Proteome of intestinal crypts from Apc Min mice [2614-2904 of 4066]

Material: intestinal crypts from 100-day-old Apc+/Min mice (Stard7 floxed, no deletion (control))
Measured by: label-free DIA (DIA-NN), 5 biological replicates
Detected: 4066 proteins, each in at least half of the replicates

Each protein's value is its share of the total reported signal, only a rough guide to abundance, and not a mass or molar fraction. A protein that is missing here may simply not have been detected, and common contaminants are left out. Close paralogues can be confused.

LIM and senescent cell antigen-like-containing domain protein 1 (Lims1) [Q99JW4]: 22 ppm; TSC22 domain family protein 1 (Tsc22d1) [P62500]: 22 ppm; Small ribosomal subunit protein mS35 (Mrps35) [Q8BJZ4]: 22 ppm; Dynamin-like GTPase OPA1, mitochondrial (Opa1) [P58281]: 22 ppm; FAST kinase domain-containing protein 4 (Tbrg4) [Q91YM4]: 22 ppm; NADH dehydrogenase [ubiquinone] iron-sulfur protein 3, mitochondrial (Ndufs3) [Q9DCT2]: 22 ppm; Galectin-1 (Lgals1) [P16045]: 22 ppm; Immunoglobulin kappa variable 12-44 (Igkv12-44) [A0A140T8M2]: 22 ppm; Splicing factor 3B subunit 1 (Sf3b1) [Q99NB9]: 22 ppm; Proteasome activator complex subunit 3 (Psme3) [P61290]: 22 ppm; Innate immunity activator protein (Inava) [Q7TN12]: 22 ppm; Snf2-related CREBBP activator protein (Gm42715) [A0A087WNL7]: 22 ppm; Cyclin-dependent kinase 2-associated protein 2 (Cdk2ap2) [Q9CPY4]: 22 ppm; Dolichyl-diphosphooligosaccharide--protein glycosyltransferase subunit 2 (Rpn2) [Q9DBG6]: 22 ppm; H/ACA ribonucleoprotein complex subunit 3 (Nop10) [Q9CQS2]: 22 ppm; Prostaglandin reductase 2 (Ptgr2) [Q8VDQ1]: 22 ppm.
Tubulin polymerization-promoting protein (Tppp) [Q7TQD2]: 22 ppm; Protein FAM177A1 (Fam177a1) [Q8BR63]: 22 ppm; Crystallin beta-gamma domain-containing 1 (Crybg1) [A0A0G2JG52]: 22 ppm; Methionine-R-sulfoxide reductase B2, mitochondrial (Msrb2) [Q78J03]: 22 ppm; Puromycin-sensitive aminopeptidase (Npepps) [Q11011]: 22 ppm; Vacuolar ATPase assembly protein VMA12 (Vma12) [Q5SYH2]: 22 ppm; Transmembrane protein 9B (Tmem9b) [Q9JJR8]: 22 ppm; Dynactin subunit 3 (Dctn3) [Q9Z0Y1]: 22 ppm; 2-Hydroxyacid oxidase 2 (Hao2) [Q9NYQ2]: 22 ppm; Calpain-13 (Capn13) [Q3UW68]: 22 ppm; Docking protein 1 (Dok1) [P97465]: 22 ppm; N-terminal kinase-like protein (Scyl1) [Q9EQC5]: 22 ppm; Branched-chain-amino-acid aminotransferase, mitochondrial (Bcat2) [O35855]: 22 ppm; FH1/FH2 domain-containing protein 1 (Fhod1) [Q6P9Q4]: 22 ppm; Peptide chain release factor 1-like, mitochondrial (Mtrf1l) [Q8BJU9]: 22 ppm; COMM domain-containing protein 3 (Commd3) [Q63829]: 22 ppm.
F-box only protein 6 (Fbxo6) [Q9QZN4]: 22 ppm; Phospholipase A and acyltransferase 3 (Plaat3) [Q8R3U1]: 22 ppm; Kinesin-like protein KIF11 (Kif11) [Q6P9P6]: 22 ppm; Protein LSM14 homolog B (Lsm14b) [Q8CGC4]: 22 ppm; Semaphorin-6C (Sema6c) [Q9WTM3]: 22 ppm; Translation initiation factor IF-3, mitochondrial (Mtif3) [Q9CZD5]: 22 ppm; SUN domain-containing protein 2 (Sun2) [Q8BJS4]: 22 ppm; Tyrosine-protein kinase Lyn (Lyn) [P25911]: 22 ppm; Receptor-type tyrosine-protein phosphatase kappa (Ptprk) [P35822]: 22 ppm; Polycomb protein Suz12 (Suz12) [Q80U70]: 22 ppm; TRAF-type zinc finger domain-containing protein 1 (Trafd1) [Q3UDK1]: 22 ppm; Ankyrin repeat domain-containing protein SOWAHB (Sowahb) [Q8BZW2]: 22 ppm; Tetratricopeptide repeat protein 38 (Ttc38) [A3KMP2]: 22 ppm; Cleavage and polyadenylation specificity factor subunit 6 (Cpsf6) [Q6NVF9]: 21 ppm; DNA damage-induced apoptosis suppressor protein (Ddias) [Q6NZG4]: 21 ppm; Hydroxyacylglutathione hydrolase, mitochondrial (Hagh) [Q99KB8]: 21 ppm.
E3 ubiquitin-protein ligase makorin-2 (Mkrn2) [Q9ERV1]: 21 ppm; Dematin (Dmtn) [Q9WV69]: 21 ppm; Immunoglobulin heavy variable 1-31 (Ighv1-31) [A0A075B5V1]: 21 ppm; Large subunit GTPase 1 homolog (Lsg1) [Q3UM18]: 21 ppm; Ras-related protein Rab-6A (Rab6a) [P35279]: 21 ppm; ATP-binding cassette sub-family E member 1 (Abce1) [P61222]: 21 ppm; Serine/threonine-protein kinase 26 (Stk26/Stk24) [Q99JT2]: 21 ppm; Cytochrome c oxidase subunit 2 (Mtco2) [P00405]: 21 ppm; Mediator of RNA polymerase II transcription subunit 10 (Med10) [Q9CXU0]: 21 ppm; ATP-dependent zinc metalloprotease YME1L1 (Yme1l1) [O88967]: 21 ppm; F-BAR and double SH3 domains protein 2 (Fchsd2) [Q3USJ8]: 21 ppm; E3 ubiquitin-protein ligase UBR4 (Ubr4) [A2AN08]: 21 ppm; Asporin (Aspn) [Q99MQ4]: 21 ppm; Nck-associated protein 1 (Nckap1) [P28660]: 21 ppm; N-terminal Xaa-Pro-Lys N-methyltransferase 1 (Ntmt1) [Q8R2U4]: 21 ppm; DNA-binding protein SATB2 (Satb2) [Q8VI24]: 21 ppm.
Nuclear pore complex protein Nup133 (Nup133) [Q8R0G9]: 21 ppm; Histone-binding protein RBBP7 (Rbbp7) [Q60973]: 21 ppm; RING finger protein 214 (Rnf214) [Q8BFU3]: 21 ppm; Semaphorin-4G (Sema4g) [Q9WUH7]: 21 ppm; Zinc finger Ran-binding domain-containing protein 2 (Zranb2) [Q9R020]: 21 ppm; N-alpha-acetyltransferase 38, NatC auxiliary subunit (Naa38) [Q9D2U5]: 21 ppm; Lysosomal alpha-glucosidase (Gaa) [P70699]: 21 ppm; Protein phosphatase 1 regulatory subunit 21 (Ppp1r21) [Q3TDD9]: 21 ppm; Oxaloacetate tautomerase FAHD1, mitochondrial (Fahd1) [Q8R0F8]: 21 ppm; Electrogenic aspartate/glutamate antiporter SLC25A13, mitochondrial (Slc25a13) [Q9QXX4]: 21 ppm; 28S rRNA (cytosine-C(5))-methyltransferase (Nop2) [Q922K7]: 21 ppm; NAD-dependent protein deacylase sirtuin-5, mitochondrial (Sirt5) [Q8K2C6]: 21 ppm; Protein PALS2 (Pals2) [Q9JLB0]: 21 ppm; Pseudouridylate synthase RPUSD4, mitochondrial (Rpusd4) [Q9CWX4]: 21 ppm; 11-beta-hydroxysteroid dehydrogenase type 2 (Hsd11b2) [P51661]: 21 ppm; Mitochondrial-processing peptidase subunit alpha (Pmpca) [Q9DC61]: 21 ppm.
Four and a half LIM domains protein 2 (Fhl2) [O70433]: 21 ppm; Proteasome subunit alpha type-3 (Psma3) [O70435]: 21 ppm; RNA helicase (Dhx16) [G3X8X0]: 21 ppm; SH2 domain-containing protein 6 (Sh2d6) [Q9D413]: 21 ppm; StAR-related lipid transfer protein 5 (Stard5) [Q9EPQ7]: 21 ppm; Phosphoglucomutase-1 (Pgm1) [Q9D0F9]: 21 ppm; Acyl-CoA-binding domain-containing protein 5 (Acbd5) [Q5XG73]: 21 ppm; ABI gene family member 3 (Abi3) [Q8BYZ1]: 21 ppm; FYVE and coiled-coil domain-containing protein 1 (Fyco1) [Q8VDC1]: 21 ppm; Protein HID1 (Hid1) [Q8R1F6]: 21 ppm; Cytochrome P450 3A13 (Cyp3a13) [Q64464]: 21 ppm; B-cell CLL/lymphoma 7 protein family member C (Bcl7c) [O08664]: 21 ppm; DnaJ homolog subfamily C member 21 (Dnajc21) [E9Q8D0]: 21 ppm; ATP synthase mitochondrial F1 complex assembly factor 1 (Atpaf1) [Q811I0]: 21 ppm; Dystrophin (Dmd) [P11531]: 21 ppm; Serine/threonine-protein kinase RIO3 (Riok3) [Q9DBU3]: 21 ppm.
Ribosome quality control complex subunit NEMF (Nemf) [Q8CCP0]: 21 ppm; Complex I-9kD (Ndufv3) [Q3U422]: 21 ppm; Pseudouridylate synthase 7 homolog (Pus7) [Q91VU7]: 21 ppm; Ras and EF-hand domain-containing protein homolog (Rasef) [Q5RI75]: 21 ppm; LIM domain-binding protein 3 (Ldb3) [Q9JKS4]: 21 ppm; Sulfotransferase 1 family member D1 (Sult1d1) [Q3UZZ6]: 21 ppm; Ribosyldihydronicotinamide dehydrogenase [quinone] (Nqo2) [Q9JI75]: 21 ppm; 116 kDa U5 small nuclear ribonucleoprotein component (Eftud2/Eef2) [O08810]: 20 ppm; 26S proteasome non-ATPase regulatory subunit 2 (Psmd2) [Q8VDM4]: 20 ppm; Inositol 1,4,5-trisphosphate-gated calcium channel ITPR3 (Itpr3) [P70227]: 20 ppm; E3 ubiquitin-protein ligase TRIM33 (Trim33) [Q99PP7]: 20 ppm; Long-chain fatty acid transport protein 1 (Slc27a1) [Q60714]: 20 ppm; Secretory carrier-associated membrane protein 1 (Scamp1) [Q8K021]: 20 ppm; 15-hydroxyprostaglandin dehydrogenase [NAD(+)] (Hpgd) [Q8VCC1]: 20 ppm; Cyclin-dependent kinase 1 (Cdk1) [P11440]: 20 ppm; Synergin gamma (Synrg) [Q5SV85]: 20 ppm.
Protein polybromo-1 (Pbrm1) [Q8BSQ9]: 20 ppm; BTB/POZ domain-containing protein KCTD12 (Kctd12) [Q6WVG3]: 20 ppm; Cleavage and polyadenylation specificity factor subunit 2 (Cpsf2) [O35218]: 20 ppm; AT-rich interactive domain-containing protein 5B (Arid5b) [Q8BM75]: 20 ppm; PALM2-AKAP2 fusion protein (Pakap) [O54931]: 20 ppm; Fatty acid CoA ligase Acsl3 (Acsl3) [Q9CZW4]: 20 ppm; Low-density lipoprotein receptor (Ldlr) [P35951]: 20 ppm; Dedicator of cytokinesis protein 5 (Dock5) [B2RY04]: 20 ppm; Copper-transporting ATPase 1 (Atp7a) [Q64430]: 20 ppm; Catechol O-methyltransferase domain-containing protein 1 (Comtd1) [Q8BIG7]: 20 ppm; Elongator complex protein 1 (Elp1) [Q7TT37]: 20 ppm; Transcription initiation factor TFIID subunit 1 (Taf1) [Q80UV9]: 20 ppm; Cytochrome b5 type B (Cyb5b) [Q9CQX2]: 20 ppm; IQ motif and SEC7 domain-containing protein 1 (Iqsec1) [Q8R0S2]: 20 ppm; BRISC complex subunit Abraxas 2 (Abraxas2) [Q3TCJ1]: 20 ppm; Partitioning defective 3 homolog B (Pard3b) [Q9CSB4]: 20 ppm.
Large ribosomal subunit protein uL30m (Mrpl30) [Q9D7N6]: 20 ppm; Protein unc-45 homolog A (Unc45a) [Q99KD5]: 20 ppm; Myoferlin (Myof) [Q69ZN7]: 20 ppm; Glutaredoxin-3 (Glrx3) [Q9CQM9]: 20 ppm; Thyroid hormone receptor interactor 11 (Trip11) [E9Q512]: 20 ppm; Alpha-soluble NSF attachment protein (Napa) [Q9DB05]: 20 ppm; 26S proteasome non-ATPase regulatory subunit 3 (Psmd3) [P14685]: 20 ppm; Flotillin-1 (Flot1) [O08917]: 20 ppm; Splicing factor, suppressor of white-apricot homolog (Sfswap) [Q3USH5]: 20 ppm; Splicing factor 3B subunit 3 (Sf3b3) [Q921M3]: 20 ppm; Y-box-binding protein 3 (Ybx3) [Q9JKB3]: 20 ppm; Proteasome subunit beta type-6 (Psmb6) [Q60692]: 20 ppm; DnaJ homolog subfamily C member 4 (Dnajc4) [Q9D844]: 20 ppm; Chloride intracellular channel protein 4 (Clic4) [Q9QYB1]: 20 ppm; Nuclear pore complex protein Nup88 (Nup88) [Q8CEC0]: 20 ppm; Cytochrome c oxidase subunit 7C, mitochondrial (Cox7c) [P17665]: 20 ppm.
Nucleoporin 205 (Nup205) [B9EJ54]: 20 ppm; Leucine-rich repeat flightless-interacting protein 2 (Lrrfip2) [Q91WK0]: 20 ppm; COMM domain-containing protein 1 (Commd1) [Q8K4M5]: 20 ppm; ATP-dependent RNA helicase DHX15 (Dhx15) [O35286]: 20 ppm; Decorin (Dcn) [P28654]: 20 ppm; Tyrosine-protein phosphatase non-receptor type 23 (Ptpn23) [Q6PB44]: 20 ppm; High mobility group protein 20A (Hmg20a) [Q9DC33]: 20 ppm; NHL repeat-containing protein 2 (Nhlrc2) [Q8BZW8]: 20 ppm; Lon protease homolog 2, peroxisomal (Lonp2) [Q9DBN5]: 20 ppm; Proto-oncogene tyrosine-protein kinase Src (Src) [P05480]: 20 ppm; Vesicle-associated membrane protein 3 (Vamp3) [P63024]: 20 ppm; Acyl-CoA (8-3)-desaturase (Fads1) [Q920L1]: 20 ppm; DnaJ homolog subfamily B member 14 (Dnajb14) [Q149L6]: 20 ppm; BMS1 homolog, ribosome assembly protein (Yeast) (Bms1) [Q6PGF5]: 20 ppm; Holocytochrome c-type synthase (Hccs) [P53702]: 20 ppm; Mitochondrial import inner membrane translocase subunit TIM44 (Timm44) [O35857]: 20 ppm.
Alanine--tRNA ligase, mitochondrial (Aars2) [Q14CH7]: 20 ppm; Zinc finger protein 787 (Znf787) [Q8BIF9]: 20 ppm; Splicing factor ESS-2 homolog (Ess2) [O70279]: 20 ppm; SWI/SNF-related matrix-associated actin-dependent regulator of chromatin subfamily A member 5 (Smarca5) [Q91ZW3]: 20 ppm; Peptidyl-prolyl cis-trans isomerase NIMA-interacting 4 (Pin4) [Q9CWW6]: 19 ppm; Inhibitor of growth protein 4 (Ing4) [Q8C0D7]: 19 ppm; Nuclear RNA export factor 1 (Nxf1) [Q99JX7]: 19 ppm; Protein NDRG2 (Ndrg2) [Q9QYG0]: 19 ppm; Beta-adrenergic receptor kinase 1 (Grk2) [Q99MK8]: 19 ppm; Inositol 1,4,5-triphosphate receptor associated 2 (Irag2) [Q60664]: 19 ppm; DNA (cytosine-5)-methyltransferase 1 (Dnmt1) [P13864]: 19 ppm; Protein FAM76B (Fam76b) [Q80XP8]: 19 ppm; Vacuolar protein sorting-associated protein 51 homolog (Vps51) [Q3UVL4]: 19 ppm; Methyl-CpG-binding domain protein 1 (Mbd1) [Q9Z2E2]: 19 ppm; Ran GTPase-activating protein 1 (Rangap1) [P46061]: 19 ppm; Deoxynucleotidyltransferase terminal-interacting protein 2 (Dnttip2) [Q8R2M2]: 19 ppm.
General transcription factor IIF subunit 1 (Gtf2f1) [Q3THK3]: 19 ppm; Pleckstrin homology domain-containing family G member 6 (Plekhg6) [Q8R0J1]: 19 ppm; Large ribosomal subunit protein mL65 (Mrps30) [Q9D0G0]: 19 ppm; Proline-rich AKT1 substrate 1 (Akt1s1) [Q9D1F4]: 19 ppm; THUMP domain-containing protein 1 (Thumpd1) [Q99J36]: 19 ppm; Coiled-coil domain-containing protein 186 (Ccdc186) [Q8C9S4]: 19 ppm; Ribosomal RNA processing protein 1 homolog B (Rrp1b) [Q91YK2]: 19 ppm; Nucleolar GTP-binding protein 2 (Gnl2) [Q99LH1]: 19 ppm; General transcription factor IIE subunit 2 (Gtf2e2) [Q9D902]: 19 ppm; Amine oxidase [copper-containing] 3 (Aoc3) [O70423]: 19 ppm; Ras-related protein Rab-2A (Rab2a) [P53994]: 19 ppm; Cytoskeleton-associated protein 5 (Ckap5) [A2AGT5]: 19 ppm; Coactosin-like protein (Cotl1) [Q9CQI6]: 19 ppm; Eukaryotic translation initiation factor 3 subunit E (Eif3e) [P60229]: 19 ppm; U3 small nucleolar ribonucleoprotein protein MPP10 (Mphosph10) [Q810V0]: 19 ppm; Protein disulfide isomerase Creld2 (Creld2) [Q9CYA0]: 19 ppm.
Interferon-induced helicase C domain-containing protein 1 (Ifih1) [Q8R5F7]: 19 ppm; Glycoprotein-N-acetylgalactosamine 3-beta-galactosyltransferase 1 (C1galt1) [Q9JJ06]: 19 ppm; Aldehyde dehydrogenase family 16 member A1 (Aldh16a1) [Q571I9]: 19 ppm; Cleavage stimulation factor subunit 1 (Cstf1) [Q99LC2]: 19 ppm; Pleckstrin homology domain-containing family A member 2 (Plekha2) [Q9ERS5]: 19 ppm; Interleukin-1 receptor-associated kinase 1 (Irak1) [Q62406]: 19 ppm; E3 SUMO-protein ligase NSE2 (Nsmce2) [Q91VT1]: 19 ppm; Myocyte-specific enhancer factor 2D (Mef2d) [Q63943]: 19 ppm; Protein phosphatase 1, regulatory subunit 9A (Ppp1r9a) [H3BJD0]: 19 ppm; Pescadillo homolog (Pes1) [Q9EQ61]: 19 ppm; GA-binding protein subunit beta-2 (Gabpb2) [P81069]: 19 ppm; La-related protein 7 (Larp7) [Q05CL8]: 19 ppm; Inositol-tetrakisphosphate 1-kinase (Itpk1) [Q8BYN3]: 19 ppm; Adenylosuccinate synthetase isozyme 2 (Adss2) [P46664]: 19 ppm; NADPH oxidase activator 1 (Noxa1) [Q8CJ00]: 19 ppm; Quinone oxidoreductase (Cryz) [P47199]: 19 ppm.
Nucleolar protein 14 (Nop14) [Q8R3N1]: 19 ppm; Tensin-3 (Tns3) [Q5SSZ5]: 19 ppm; Myosin light chain 1/3, skeletal muscle isoform (Myl1) [P05977]: 19 ppm; Leiomodin-1 (Lmod1) [Q8BVA4]: 19 ppm; Meprin A subunit alpha (Mep1a) [P28825]: 19 ppm; Evolutionarily conserved signaling intermediate in Toll pathway, mitochondrial (Ecsit) [Q9QZH6]: 19 ppm; InaD-like protein (Patj) [Q63ZW7]: 19 ppm; Biogenesis of lysosome-related organelles complex 1 subunit 1 (Bloc1s1) [O55102]: 19 ppm; Histone RNA hairpin-binding protein (Slbp) [P97440]: 19 ppm; Cytoplasmic protein NCK2 (Nck2) [O55033]: 19 ppm; Estradiol 17-beta-dehydrogenase 11 (Hsd17b11) [Q9EQ06]: 19 ppm; Type I iodothyronine deiodinase (Dio1) [Q61153]: 18 ppm; Bridging integrator 2 (Bin2) [D3Z6Q9]: 18 ppm; CCN family member 3 (Ccn3) [Q64299]: 18 ppm; Synaptojanin-2 (Synj2) [Q9D2G5]: 18 ppm; Serine/threonine-protein kinase PAK 1 (Pak1) [O88643]: 18 ppm.
Protein O-GlcNAcase (Oga) [Q9EQQ9]: 18 ppm; Lipolysis-stimulated lipoprotein receptor (Lsr) [Q99KG5]: 18 ppm; BRCA1-A complex subunit RAP80 (Uimc1) [Q5U5Q9]: 18 ppm; Phospholipid transfer protein C2CD2L (C2cd2l) [Q80X80]: 18 ppm; Cytosolic acyl coenzyme A thioester hydrolase (Acot7) [Q91V12]: 18 ppm; STAGA complex 65 subunit gamma (Supt7l) [Q9CZV5]: 18 ppm; GPI-anchor transamidase component PIGS (Pigs) [Q6PD26]: 18 ppm; Dedicator of cytokinesis protein 10 (Dock10) [Q8BZN6]: 18 ppm; Fer-1-like 6 (C. elegans) (Fer1l6) [E0CZ42]: 18 ppm; CCR4-NOT transcription complex subunit 1 (Cnot1) [Q6ZQ08]: 18 ppm; Lipopolysaccharide-responsive and beige-like anchor protein (Lrba) [Q9ESE1]: 18 ppm; Tandem C2 domains nuclear protein (Tc2n) [Q91XT6]: 18 ppm; B-TFIID TATA-box-binding protein-associated factor 1 (Btaf1) [E9QAE3]: 18 ppm; Ubiquitin-associated protein 2 (Ubap2) [Q91VX2]: 18 ppm; Alpha-1-antitrypsin 1-1 (Serpina1a/Serpina1c) [P07758]: 18 ppm; Polypyrimidine tract-binding protein 3 (Ptbp3) [Q8BHD7]: 18 ppm.
Store-operated calcium entry-associated regulatory factor (Saraf) [Q8R3Q0]: 18 ppm; Protein Dr1 (Dr1) [Q91WV0]: 18 ppm; Mannose-1-phosphate guanylyltransferase catalytic subunit beta (Gmppb) [Q8BTZ7]: 18 ppm; Charged multivesicular body protein 6 (Chmp6) [P0C0A3]: 18 ppm; Serine/threonine-protein phosphatase 1 regulatory subunit 10 (Ppp1r10) [Q80W00]: 18 ppm; GRIP and coiled-coil domain-containing protein 1 (Gcc1) [Q9D4H2]: 18 ppm; Ran-binding protein 10 (Ranbp10) [Q6VN19]: 18 ppm; DNA polymerase delta subunit 3 (Pold3) [Q9EQ28]: 18 ppm; EKC/KEOPS complex subunit Tp53rkb (Tp53rkb) [Q99PW4]: 18 ppm; Synaptosomal-associated protein 23 (Snap23) [O09044]: 18 ppm; Protein transport protein Sec61 subunit beta (Sec61b) [Q9CQS8]: 18 ppm; Paired amphipathic helix protein Sin3a (Sin3a) [Q60520]: 18 ppm; Histone-lysine N-methyltransferase NSD3 (Nsd3) [Q6P2L6]: 18 ppm; Fatty acyl-CoA reductase 1 (Far1) [Q922J9]: 18 ppm; Formin-binding protein 1-like (Fnbp1l) [Q8K012]: 18 ppm; Procathepsin L (Ctsl) [P06797]: 18 ppm.
YLP motif-containing protein 1 (Ylpm1) [Q9R0I7]: 18 ppm; Sideroflexin-5 (Sfxn5) [Q925N0]: 18 ppm; GTPase-activating protein and VPS9 domain-containing protein 1 (Gapvd1) [Q6PAR5]: 18 ppm; Laminin subunit gamma-1 (Lamc1) [P02468]: 18 ppm; Dynamin-3 (Dnm3) [Q8BZ98]: 18 ppm; Kinesin-like protein KIFC1 (Kifc1) [Q9QWT9]: 18 ppm; Syntaxin-binding protein 1 (Stxbp1) [O08599]: 18 ppm; TraB domain-containing protein (Trabd) [Q99JY4]: 18 ppm; Intersectin-2 (Itsn2) [Q9Z0R6]: 18 ppm; Tyrosine-protein kinase SYK (Syk) [P48025]: 18 ppm; DnaJ homolog subfamily C member 15 (Dnajc15) [Q78YY6]: 18 ppm; Structural maintenance of chromosomes protein 4 (Smc4) [Q8CG47]: 18 ppm; AT-rich interactive domain-containing protein 2 (Arid2) [E9Q7E2]: 18 ppm; RNA-binding protein 4B (Rbm4b) [Q8VE92]: 18 ppm; Phosphopantothenate--cysteine ligase (Ppcs) [Q8VDG5]: 17 ppm; Myotubularin-related protein 13 (Sbf2) [E9PXF8]: 17 ppm.
Zinc finger protein 148 (Znf148) [Q61624]: 17 ppm; Integrator complex subunit 13 (IntS13) [Q8QZV7]: 17 ppm; Protein FAM50A (Fam50a) [Q9WV03]: 17 ppm; Protein S100-A10 (S100a10) [P08207]: 17 ppm; E3 ubiquitin-protein ligase CBL-C (Cblc) [Q80XL1]: 17 ppm; Elongation factor G, mitochondrial (Gfm1) [Q8K0D5]: 17 ppm; 3-phosphoinositide-dependent protein kinase 1 (Pdpk1) [Q9Z2A0]: 17 ppm; DnaJ homolog subfamily C member 11 (Dnajc11) [Q5U458]: 17 ppm; Secretogranin-2 (Scg2) [Q03517]: 17 ppm; Ras-related protein Rab-14 (Rab14) [Q91V41]: 17 ppm; Apoptosis regulator BAX (Bax) [Q07813]: 17 ppm; Filamin-binding LIM protein 1 (Fblim1) [Q71FD7]: 17 ppm; Selenocysteine-specific elongation factor (Eefsec) [Q9JHW4]: 17 ppm; Protein argonaute-2 (Ago2) [Q8CJG0]: 17 ppm; Citron Rho-interacting kinase (Cit) [P49025]: 17 ppm; Calpastatin (Cast) [P51125]: 17 ppm.
Nucleotide exchange factor SIL1 (Sil1) [Q9EPK6]: 17 ppm; Periodic tryptophan protein 1 homolog (Pwp1) [Q99LL5]: 17 ppm; Polynucleotide 5'-hydroxyl-kinase NOL9 (Nol9) [Q3TZX8]: 17 ppm.